# NCU09352 – Far upstream element-binding protein 2, Neurospora crassa [Q7S2N6]

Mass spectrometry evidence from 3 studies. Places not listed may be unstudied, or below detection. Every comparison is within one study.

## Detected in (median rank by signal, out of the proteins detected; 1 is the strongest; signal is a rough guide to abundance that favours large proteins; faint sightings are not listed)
mycelium; #1200 of 3600 (1 study)
cultured cells; #1400 of 3200 (2 studies, 1100 to 1800)
conidia; #1800 of 3600 (1 study)